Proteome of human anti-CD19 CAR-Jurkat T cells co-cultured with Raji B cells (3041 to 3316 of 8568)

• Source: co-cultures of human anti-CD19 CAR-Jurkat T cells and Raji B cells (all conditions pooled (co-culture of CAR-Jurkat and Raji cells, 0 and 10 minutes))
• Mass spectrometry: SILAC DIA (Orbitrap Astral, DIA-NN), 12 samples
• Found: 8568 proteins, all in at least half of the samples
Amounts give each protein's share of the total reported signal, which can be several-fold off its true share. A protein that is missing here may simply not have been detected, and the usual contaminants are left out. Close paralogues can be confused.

| rank | gene name | accession | protein | abundance (ppm) |
| --- | --- | --- | --- | --- |
| 3041 | APAF1 | O14727 | Apoptotic protease-activating factor 1 | 56 |
| 3042 | TTC21A | Q8NDW8 | Tetratricopeptide repeat protein 21A | 56 |
| 3043 | MLKL | Q8NB16 | Mixed lineage kinase domain-like protein | 56 |
| 3044 | MNAT1 | P51948 | CDK-activating kinase assembly factor MAT1 | 56 |
| 3045 | GTF3C1 | Q12789 | General transcription factor 3C polypeptide 1 | 56 |
| 3046 | RABEP2 | Q9H5N1 | Rab GTPase-binding effector protein 2 | 56 |
| 3047 | HIF1AN | Q9NWT6 | Hypoxia-inducible factor 1-alpha inhibitor | 56 |
| 3048 | DHX38 | Q92620 | Pre-mRNA-splicing factor ATP-dependent RNA helicase PRP16 | 56 |
| 3049 | ITCH | Q96J02 | E3 ubiquitin-protein ligase Itchy homolog | 56 |
| 3050 | SLC25A19 | Q9HC21 | Mitochondrial thiamine pyrophosphate carrier | 56 |
| 3051 | SKIC2 | Q15477 | Superkiller complex protein 2 | 56 |
| 3052 | MFAP1 | P55081 | Microfibrillar-associated protein 1 | 56 |
| 3053 | NARS2 | Q96I59 | Asparaginyl-tRNA synthetase | 56 |
| 3054 | PCCB | P05166 | Propionyl-CoA carboxylase beta chain, mitochondrial | 56 |
| 3055 | NXF1 | Q9UBU9 | Nuclear RNA export factor 1 | 56 |
| 3056 | LUC7L | Q9NQ29 | Putative RNA-binding protein Luc7-like 1 | 56 |
| 3057 | POLD3 | Q15054 | DNA polymerase delta subunit 3 | 56 |
| 3058 | POLR1G | O15446 | DNA-directed RNA polymerase I subunit RPA34 | 56 |
| 3059 | ANKRD44 | Q8N8A2 | Serine/threonine-protein phosphatase 6 regulatory ankyrin repeat subunit B | 56 |
| 3060 | APOOL | Q6UXV4 | MICOS complex subunit MIC27 | 56 |
| 3061 | IRF2BP1 | Q8IU81 | Interferon regulatory factor 2-binding protein 1 | 56 |
| 3062 | ATG4C | Q96DT6 | Cysteine protease ATG4C | 56 |
| 3063 | FEM1B | Q9UK73 | Protein fem-1 homolog B | 56 |
| 3064 | NDUFAF7 | Q7L592 | Protein arginine methyltransferase NDUFAF7, mitochondrial | 56 |
| 3065 | TENT5C | Q5VWP2 | Terminal nucleotidyltransferase 5C | 56 |
| 3066 | FOXRED1 | Q96CU9 | FAD-dependent oxidoreductase domain-containing protein 1 | 56 |
| 3067 | SRP19 | P09132 | Signal recognition particle 19 kDa protein | 56 |
| 3068 | ARFGAP2 | Q8N6H7 | ADP-ribosylation factor GTPase-activating protein 2 | 56 |
| 3069 | MORF4L1 | Q9UBU8 | Mortality factor 4-like protein 1 | 56 |
| 3070 | INTS13 | Q9NVM9 | Integrator complex subunit 13 | 56 |
| 3071 | YRDC | Q86U90 | Threonylcarbamoyl-AMP synthase | 56 |
| 3072 | MRPL54 | Q6P161 | Large ribosomal subunit protein mL54 | 56 |
| 3073 | YLPM1 | P49750 | YLP motif-containing protein 1 | 56 |
| 3074 | ACSL3 | O95573 | Fatty acid CoA ligase Acsl3 | 56 |
| 3075 | MPZL1 | O95297 | Myelin protein zero-like protein 1 | 56 |
| 3076 | NFS1 | Q9Y697 | Cysteine desulfurase | 56 |
| 3077 | TRMT1L | Q7Z2T5 | tRNA (guanine(27)-N(2))-dimethyltransferase | 56 |
| 3078 | GUK1 | Q16774 | Guanylate kinase | 56 |
| 3079 | CUTC | Q9NTM9 | Copper homeostasis protein cutC homolog | 55 |
| 3080 | ARPC1A | Q92747 | Actin-related protein 2/3 complex subunit 1A | 55 |
| 3081 | CSTF3 | Q12996 | Cleavage stimulation factor subunit 3 | 55 |
| 3082 | RSBN1 | Q5VWQ0 | Lysine-specific demethylase 9 | 55 |
| 3083 | TTC4 | O95801 | Tetratricopeptide repeat protein 4 | 55 |
| 3084 | BTK | Q06187 | Tyrosine-protein kinase BTK | 55 |
| 3085 | FPGS | Q05932 | Folylpolyglutamate synthase, mitochondrial | 55 |
| 3086 | TLK1 | Q9UKI8 | Serine/threonine-protein kinase tousled-like 1 | 55 |
| 3087 | ELP1 | O95163 | Elongator complex protein 1 | 55 |
| 3088 | SCARB1 | Q8WTV0 | Scavenger receptor class B member 1 | 55 |
| 3089 | RGS14 | O43566 | Regulator of G-protein signaling 14 | 55 |
| 3090 | PPHLN1 | Q8NEY8 | Periphilin-1 | 55 |
| 3091 | GTF2F1 | P35269 | General transcription factor IIF subunit 1 | 55 |
| 3092 | SASS6 | Q6UVJ0 | Spindle assembly abnormal protein 6 homolog | 55 |
| 3093 | AHNAK | Q09666 | Neuroblast differentiation-associated protein AHNAK | 55 |
| 3094 | RALGAPB | Q86X10 | Ral GTPase-activating protein subunit beta | 55 |
| 3095 | CDCA8 | Q53HL2 | Borealin | 55 |
| 3096 | BOLA3 | Q53S33 | BolA-like protein 3 | 55 |
| 3097 | MPHOSPH10 | O00566 | U3 small nucleolar ribonucleoprotein protein MPP10 | 55 |
| 3098 | RBM34 | P42696 | RNA-binding protein 34 | 55 |
| 3099 | NUP58 | Q9BVL2 | Nucleoporin p58/p45 | 55 |
| 3100 | SPR | P35270 | Sepiapterin reductase | 55 |
| 3101 | SIN3B | O75182 | Paired amphipathic helix protein Sin3b | 55 |
| 3102 | USP47 | Q96K76 | Ubiquitin carboxyl-terminal hydrolase 47 | 55 |
| 3103 | NDUFV3 | P56181 | NADH dehydrogenase [ubiquinone] flavoprotein 3, mitochondrial | 55 |
| 3104 | KLHDC4 | Q8TBB5 | Kelch domain-containing protein 4 | 55 |
| 3105 | SEC23A | Q15436 | Protein transport protein Sec23A | 55 |
| 3106 | PI4KA | P42356 | Phosphatidylinositol 4-kinase alpha | 55 |
| 3107 | NSD2 | O96028 | Histone-lysine N-methyltransferase NSD2 | 55 |
| 3108 | MRPL22 | Q9NWU5 | Large ribosomal subunit protein uL22m | 55 |
| 3109 | GMPPA | Q96IJ6 | Mannose-1-phosphate guanylyltransferase regulatory subunit alpha | 55 |
| 3110 | MMS19 | Q96T76 | MMS19 nucleotide excision repair protein homolog | 55 |
| 3111 | LAMTOR1 | Q6IAA8 | Ragulator complex protein LAMTOR1 | 55 |
| 3112 | ANKZF1 | Q9H8Y5 | tRNA endonuclease ANKZF1 | 55 |
| 3113 | PHIP | Q8WWQ0 | PH-interacting protein | 55 |
| 3114 | EXOC5 | O00471 | Exocyst complex component 5 | 55 |
| 3115 | CCDC6 | Q16204 | Coiled-coil domain-containing protein 6 | 55 |
| 3116 | OSBPL11 | Q9BXB4 | Oxysterol-binding protein-related protein 11 | 55 |
| 3117 | TM7SF3 | Q9NS93 | Transmembrane 7 superfamily member 3 | 55 |
| 3118 | BLOC1S2 | Q6QNY1 | Biogenesis of lysosome-related organelles complex 1 subunit 2 | 54 |
| 3119 | CTSZ | Q9UBR2 | Cathepsin Z | 54 |
| 3120 | C9orf78 | Q9NZ63 | Splicing factor C9orf78 | 54 |
| 3121 | ZBTB44 | Q8NCP5 | Zinc finger and BTB domain-containing protein 44 | 54 |
| 3122 | TUT7 | Q5VYS8 | Terminal uridylyltransferase 7 | 54 |
| 3123 | OTULIN | Q96BN8 | Ubiquitin thioesterase otulin | 54 |
| 3124 | DNAJC13 | O75165 | DnaJ homolog subfamily C member 13 | 54 |
| 3125 | PCM1 | Q15154 | Pericentriolar material 1 protein | 54 |
| 3126 | ERCC3 | P19447 | General transcription and DNA repair factor IIH helicase/translocase subunit XPB | 54 |
| 3127 | IPO8 | O15397 | Importin-8 | 54 |
| 3128 | COG5 | Q9UP83 | Conserved oligomeric Golgi complex subunit 5 | 54 |
| 3129 | BPNT2 | Q9NX62 | Golgi-resident adenosine 3',5'-bisphosphate 3'-phosphatase | 54 |
| 3130 | UPF2 | Q9HAU5 | Regulator of nonsense transcripts 2 | 54 |
| 3131 | PDXDC1 | Q6P996 | Pyridoxal-dependent decarboxylase domain-containing protein 1 | 54 |
| 3132 | DPF2 | Q92785 | Zinc finger protein ubi-d4 | 54 |
| 3133 | CD84 | Q9UIB8 | SLAM family member 5 | 54 |
| 3134 | NCAPG2 | Q86XI2 | Condensin-2 complex subunit G2 | 54 |
| 3135 | SOS1 | Q07889 | Son of sevenless homolog 1 | 54 |
| 3136 | PRR12 | Q9ULL5 | Proline-rich protein 12 | 54 |
| 3137 | MOB3A | Q96BX8 | MOB kinase activator 3A | 54 |
| 3138 | GIT2 | Q14161 | ARF GTPase-activating protein GIT2 | 54 |
| 3139 | MTOR | P42345 | Serine/threonine-protein kinase mTOR | 54 |
| 3140 | YJU2 | Q9BW85 | Splicing factor YJU2 | 54 |
| 3141 | SLC25A22 | Q9H936 | Mitochondrial glutamate carrier 1 | 54 |
| 3142 | MTMR12 | Q9C0I1 | Myotubularin-related protein 12 | 54 |
| 3143 | CLASP2 | O75122 | CLIP-associating protein 2 | 54 |
| 3144 | PTBP2 | Q9UKA9 | Polypyrimidine tract-binding protein 2 | 54 |
| 3145 | OSBPL9 | Q96SU4 | Oxysterol-binding protein-related protein 9 | 54 |
| 3146 | CKS1B | P61024 | Cyclin-dependent kinases regulatory subunit 1 | 54 |
| 3147 | ABI3 | Q9P2A4 | ABI gene family member 3 | 54 |
| 3148 | TAOK3 | Q9H2K8 | Serine/threonine-protein kinase TAO3 | 54 |
| 3149 | MRPL18 | Q9H0U6 | Large ribosomal subunit protein uL18m | 54 |
| 3150 | ADAM10 | O14672 | Disintegrin and metalloproteinase domain-containing protein 10 | 54 |
| 3151 | NUP43 | Q8NFH3 | Nucleoporin Nup43 | 54 |
| 3152 | RRN3 | Q9NYV6 | RNA polymerase I-specific transcription initiation factor RRN3 | 54 |
| 3153 | CEP192 | Q8TEP8 | Centrosomal protein of 192 kDa | 54 |
| 3154 | TTI2 | Q6NXR4 | TELO2-interacting protein 2 | 54 |
| 3155 | RELB | Q01201 | Transcription factor RelB | 53 |
| 3156 | PUS3 | Q9BZE2 | tRNA pseudouridine(38/39) synthase | 53 |
| 3157 | GDAP1 | Q8TB36 | Ganglioside-induced differentiation-associated protein 1 | 53 |
| 3158 | IGBP1 | P78318 | Immunoglobulin-binding protein 1 | 53 |
| 3159 | STXBP3 | O00186 | Syntaxin-binding protein 3 | 53 |
| 3160 | FADD | Q13158 | FAS-associated death domain protein | 53 |
| 3161 | RBM15B | Q8NDT2 | Putative RNA-binding protein 15B | 53 |
| 3162 | GIMAP4 | Q9NUV9 | GTPase IMAP family member 4 | 53 |
| 3163 | KIF22 | Q14807 | Kinesin-like protein KIF22 | 53 |
| 3164 | NOP10 | Q9NPE3 | H/ACA ribonucleoprotein complex subunit 3 | 53 |
| 3165 | AMBRA1 | Q9C0C7 | Activating molecule in BECN1-regulated autophagy protein 1 | 53 |
| 3166 | GGA1 | Q9UJY5 | ADP-ribosylation factor-binding protein GGA1 | 53 |
| 3167 | COQ6 | Q9Y2Z9 | Ubiquinone biosynthesis monooxygenase COQ6, mitochondrial | 53 |
| 3168 | HPCAL1 | P37235 | Hippocalcin-like protein 1 | 53 |
| 3169 | PDE4DIP | Q5VU43 | Myomegalin | 53 |
| 3170 | PPP1R18 | Q6NYC8 | Phostensin | 53 |
| 3171 | TKFC | Q3LXA3 | Triokinase/FMN cyclase | 53 |
| 3172 | ISCU | Q9H1K1 | Iron-sulfur cluster assembly enzyme ISCU | 53 |
| 3173 | ARHGAP30 | Q7Z6I6 | Rho GTPase-activating protein 30 | 53 |
| 3174 | TRAPPC4 | Q9Y296 | Trafficking protein particle complex subunit 4 | 53 |
| 3175 | HEATR3 | Q7Z4Q2 | HEAT repeat-containing protein 3 | 53 |
| 3176 | KAT5 | Q92993 | Histone acetyltransferase KAT5 | 53 |
| 3177 | UTP20 | O75691 | Small subunit processome component 20 homolog | 53 |
| 3178 | WDR26 | Q9H7D7 | WD repeat-containing protein 26 | 53 |
| 3179 | PNPLA8 | Q9NP80 | Calcium-independent phospholipase A2-gamma | 53 |
| 3180 | UQCRH | P07919 | Cytochrome b-c1 complex subunit 6, mitochondrial | 53 |
| 3181 | ELP3 | Q9H9T3 | Elongator complex protein 3 | 53 |
| 3182 | DCAF7 | P61962 | DDB1- and CUL4-associated factor 7 | 53 |
| 3183 | ARMC8 | Q8IUR7 | Armadillo repeat-containing protein 8 | 53 |
| 3184 | EXOSC3 | Q9NQT5 | Exosome complex component RRP40 | 53 |
| 3185 | OSTC | Q9NRP0 | Oligosaccharyltransferase complex subunit OSTC | 53 |
| 3186 | PNKP | Q96T60 | Bifunctional polynucleotide phosphatase/kinase | 53 |
| 3187 | ANKRD28 | O15084 | Serine/threonine-protein phosphatase 6 regulatory ankyrin repeat subunit A | 53 |
| 3188 | PEX14 | O75381 | Peroxisomal membrane protein PEX14 | 53 |
| 3189 | WDR44 | Q5JSH3 | WD repeat-containing protein 44 | 53 |
| 3190 | TNRC18 | O15417 | Trinucleotide repeat-containing gene 18 protein | 53 |
| 3191 | EMC8 | O43402 | ER membrane protein complex subunit 8 | 53 |
| 3192 | ARHGAP12 | Q8IWW6 | Rho GTPase-activating protein 12 | 53 |
| 3193 | RWDD1 | Q9H446 | RWD domain-containing protein 1 | 53 |
| 3194 | IFT27 | Q9BW83 | Intraflagellar transport protein 27 homolog | 53 |
| 3195 | MOB4 | Q9Y3A3 | MOB-like protein phocein | 53 |
| 3196 | RRAS2 | P62070 | Ras-related protein R-Ras2 | 53 |
| 3197 | TBC1D23 | Q9NUY8 | TBC1 domain family member 23 | 53 |
| 3198 | TOP3A | Q13472 | DNA topoisomerase 3-alpha | 53 |
| 3199 | CCDC88B | A6NC98 | Coiled-coil domain-containing protein 88B | 53 |
| 3200 | MTPAP | Q9NVV4 | Poly(A) RNA polymerase, mitochondrial | 53 |
| 3201 | ICAM2 | P13598 | Intercellular adhesion molecule 2 | 53 |
| 3202 | RPS6KB1 | P23443 | Ribosomal protein S6 kinase beta-1 | 53 |
| 3203 | BROX | Q5VW32 | BRO1 domain-containing protein BROX | 53 |
| 3204 | CD82 | P27701 | CD82 antigen | 53 |
| 3205 | MRPS12 | O15235 | Small ribosomal subunit protein uS12m | 53 |
| 3206 | RBM22 | Q9NW64 | Pre-mRNA-splicing factor RBM22 | 53 |
| 3207 | TMED8 | Q6PL24 | Protein TMED8 | 52 |
| 3208 | NCAPH | Q15003 | Condensin complex subunit 2 | 52 |
| 3209 | GTF2H3 | Q13889 | General transcription factor IIH subunit 3 | 52 |
| 3210 | ARHGAP17 | Q68EM7 | Rho GTPase-activating protein 17 | 52 |
| 3211 | MRPL28 | Q13084 | Large ribosomal subunit protein bL28m | 52 |
| 3212 | AP2A2 | O94973 | AP-2 complex subunit alpha-2 | 52 |
| 3213 | UNG | P13051 | Uracil-DNA glycosylase | 52 |
| 3214 | SYNE1 | Q8NF91 | Nesprin-1 | 52 |
| 3215 | GPHN | Q9NQX3 | Gephyrin | 52 |
| 3216 | WBP2 | Q969T9 | WW domain-binding protein 2 | 52 |
| 3217 | MTCL2 | O94964 | Microtubule cross-linking factor 2 | 52 |
| 3218 | GIMAP7 | Q8NHV1 | GTPase IMAP family member 7 | 52 |
| 3219 | MRPL24 | Q96A35 | Large ribosomal subunit protein uL24m | 52 |
| 3220 | TRAM1 | Q15629 | Translocating chain-associated membrane protein 1 | 52 |
| 3221 | ITPR3 | Q14573 | Inositol 1,4,5-trisphosphate-gated calcium channel ITPR3 | 52 |
| 3222 | ARHGAP5 | Q13017 | Rho GTPase-activating protein 5 | 52 |
| 3223 | UBE2G1 | P62253 | Ubiquitin-conjugating enzyme E2 G1 | 52 |
| 3224 | CETN2 | P41208 | Centrin-2 | 52 |
| 3225 | BCL11B | Q9C0K0 | B-cell lymphoma/leukemia 11B | 52 |
| 3226 | ATP1A3 | P13637 | Sodium/potassium-transporting ATPase subunit alpha-3 | 52 |
| 3227 | RBM27 | Q9P2N5 | RNA-binding protein 27 | 52 |
| 3228 | VPS45 | Q9NRW7 | Vacuolar protein sorting-associated protein 45 | 52 |
| 3229 | PSME4 | Q14997 | Proteasome activator complex subunit 4 | 52 |
| 3230 | ARF6 | P62330 | ADP-ribosylation factor 6 | 52 |
| 3231 | NKRF | O15226 | NF-kappa-B-repressing factor | 52 |
| 3232 | NIF3L1 | Q9GZT8 | NIF3-like protein 1 | 52 |
| 3233 | EFL1 | Q7Z2Z2 | Elongation factor-like GTPase 1 | 52 |
| 3234 | GUF1 | Q8N442 | Translation factor GUF1, mitochondrial | 52 |
| 3235 | ADGRE5 | P48960 | Adhesion G protein-coupled receptor E5 | 52 |
| 3236 | TMED2 | Q15363 | Transmembrane emp24 domain-containing protein 2 | 52 |
| 3237 | APOL4 | Q9BPW4 | Apolipoprotein L4 | 52 |
| 3238 | TNFRSF10B | O14763 | Tumor necrosis factor receptor superfamily member 10B | 52 |
| 3239 | METTL21A | Q8WXB1 | Protein N-lysine methyltransferase METTL21A | 52 |
| 3240 | FTO | Q9C0B1 | Alpha-ketoglutarate-dependent dioxygenase FTO | 52 |
| 3241 | MRPL33 | O75394 | Large ribosomal subunit protein bL33m | 52 |
| 3242 | PDHX | O00330 | Pyruvate dehydrogenase protein X component, mitochondrial | 52 |
| 3243 | SDCBP | O00560 | Syntenin-1 | 52 |
| 3244 | POLR2F | P61218 | DNA-directed RNA polymerases I, II, and III subunit RPABC2 | 52 |
| 3245 | TM9SF1 | O15321 | Transmembrane 9 superfamily member 1 | 52 |
| 3246 | TYW3 | Q6IPR3 | tRNA wybutosine-synthesizing protein 3 homolog | 52 |
| 3247 | ATG4B | Q9Y4P1 | Cysteine protease ATG4B | 52 |
| 3248 | BUD13 | Q9BRD0 | BUD13 homolog | 52 |
| 3249 | ERBIN | Q96RT1 | Erbin | 52 |
| 3250 | NCOA1 | Q15788 | Nuclear receptor coactivator 1 | 51 |
| 3251 | RIPOR2 | Q9Y4F9 | Rho family-interacting cell polarization regulator 2 | 51 |
| 3252 | CYFIP1 | Q7L576 | Cytoplasmic FMR1-interacting protein 1 | 51 |
| 3253 | ISOC2 | Q96AB3 | Isochorismatase domain-containing protein 2 | 51 |
| 3254 | NSUN5 | Q96P11 | 28S rRNA (cytosine-C(5))-methyltransferase | 51 |
| 3255 | RBM42 | Q9BTD8 | RNA-binding protein 42 | 51 |
| 3256 | NF1 | P21359 | Neurofibromin | 51 |
| 3257 | WEE1 | P30291 | Wee1-like protein kinase | 51 |
| 3258 | SNX8 | Q9Y5X2 | Sorting nexin-8 | 51 |
| 3259 | TPX2 | Q9ULW0 | Targeting protein for Xklp2 | 51 |
| 3260 | VPS39 | Q96JC1 | Vam6/Vps39-like protein | 51 |
| 3261 | KAT6A | Q92794 | Histone acetyltransferase KAT6A | 51 |
| 3262 | DHRS7 | Q9Y394 | Dehydrogenase/reductase SDR family member 7 | 51 |
| 3263 | H1-0 | P07305 | Histone H1.0 | 51 |
| 3264 | EIF2B4 | Q9UI10 | Translation initiation factor eIF2B subunit delta | 51 |
| 3265 | OSBPL3 | Q9H4L5 | Oxysterol-binding protein-related protein 3 | 51 |
| 3266 | VMA22 | Q96NT0 | Vacuolar ATPase assembly protein VMA22 | 51 |
| 3267 | HMG20A | Q9NP66 | High mobility group protein 20A | 51 |
| 3268 | CPT2 | P23786 | Carnitine O-palmitoyltransferase 2, mitochondrial | 51 |
| 3269 | RIF1 | Q5UIP0 | Telomere-associated protein RIF1 | 51 |
| 3270 | AKAP13 | Q12802 | A-kinase anchor protein 13 | 51 |
| 3271 | ZZZ3 | Q8IYH5 | ZZ-type zinc finger-containing protein 3 | 51 |
| 3272 | ERF | P50548 | ETS domain-containing transcription factor ERF | 51 |
| 3273 | RASSF7 | Q02833 | Ras association domain-containing protein 7 | 51 |
| 3274 | CD79B | P40259 | B-cell antigen receptor complex-associated protein beta chain | 51 |
| 3275 | MRPS25 | P82663 | Small ribosomal subunit protein mS25 | 51 |
| 3276 | SMARCC2 | Q8TAQ2 | SWI/SNF complex subunit SMARCC2 | 51 |
| 3277 | SHMT1 | P34896 | Serine hydroxymethyltransferase, cytosolic | 51 |
| 3278 | HINT2 | Q9BX68 | Adenosine 5'-monophosphoramidase HINT2 | 51 |
| 3279 | DMAC1 | Q96GE9 | Distal membrane-arm assembly complex protein 1 | 51 |
| 3280 | AFF3 | P51826 | AF4/FMR2 family member 3 | 51 |
| 3281 | DNAJC3 | Q13217 | DnaJ homolog subfamily C member 3 | 51 |
| 3282 | CA8 | P35219 | Carbonic anhydrase-related protein | 51 |
| 3283 | KIF20B | Q96Q89 | Kinesin-like protein KIF20B | 51 |
| 3284 | PLEKHF2 | Q9H8W4 | Pleckstrin homology domain-containing family F member 2 | 51 |
| 3285 | DDX55 | Q8NHQ9 | ATP-dependent RNA helicase DDX55 | 51 |
| 3286 | POLA2 | Q14181 | DNA polymerase alpha subunit B | 51 |
| 3287 | WAPL | Q7Z5K2 | Wings apart-like protein homolog | 51 |
| 3288 | PAAF1 | Q9BRP4 | Proteasomal ATPase-associated factor 1 | 51 |
| 3289 | STXBP2 | Q15833 | Syntaxin-binding protein 2 | 51 |
| 3290 | MYO1B | O43795 | Unconventional myosin-Ib | 51 |
| 3291 | USP22 | Q9UPT9 | Ubiquitin carboxyl-terminal hydrolase 22 | 51 |
| 3292 | HSDL2 | Q6YN16 | Hydroxysteroid dehydrogenase-like protein 2 | 51 |
| 3293 | HAUS2 | Q9NVX0 | HAUS augmin-like complex subunit 2 | 51 |
| 3294 | LIMD2 | Q9BT23 | LIM domain-containing protein 2 | 51 |
| 3295 | MTA1 | Q13330 | Metastasis-associated protein MTA1 | 51 |
| 3296 | TGIF2 | Q9GZN2 | Homeobox protein TGIF2 | 51 |
| 3297 | SNAP23 | O00161 | Synaptosomal-associated protein 23 | 51 |
| 3298 | HCCS | P53701 | Holocytochrome c-type synthase | 51 |
| 3299 | AAK1 | Q2M2I8 | AP2-associated protein kinase 1 | 51 |
| 3300 | RAB5A | P20339 | Ras-related protein Rab-5A | 51 |
| 3301 | DAXX | Q9UER7 | Death domain-associated protein 6 | 51 |
| 3302 | SMAP2 | Q8WU79 | Stromal membrane-associated protein 2 | 51 |
| 3303 | LRPAP1 | P30533 | Alpha-2-macroglobulin receptor-associated protein | 51 |
| 3304 | TCL1A | P56279 | T-cell leukemia/lymphoma protein 1A | 51 |
| 3305 | JAM3 | Q9BX67 | Junctional adhesion molecule C | 51 |
| 3306 | CARD11 | Q9BXL7 | Caspase recruitment domain-containing protein 11 | 51 |
| 3307 | SPTLC1 | O15269 | Serine palmitoyltransferase 1 | 51 |
| 3308 | EIF2B2 | P49770 | Translation initiation factor eIF2B subunit beta | 50 |
| 3309 | TRAF4 | Q9BUZ4 | TNF receptor-associated factor 4 | 50 |
| 3310 | STAMBPL1 | Q96FJ0 | AMSH-like protease | 50 |
| 3311 | EXOSC1 | Q9Y3B2 | Exosome complex component CSL4 | 50 |
| 3312 | NDUFAF4 | Q9P032 | NADH dehydrogenase [ubiquinone] 1 alpha subcomplex assembly factor 4 | 50 |
| 3313 | RRP7A | Q9Y3A4 | Ribosomal RNA-processing protein 7 homolog A | 50 |
| 3314 | COLGALT1 | Q8NBJ5 | Procollagen galactosyltransferase 1 | 50 |
| 3315 | SPRYD4 | Q8WW59 | SPRY domain-containing protein 4 | 50 |
| 3316 | CDCA2 | Q69YH5 | Cell division cycle-associated protein 2 | 50 |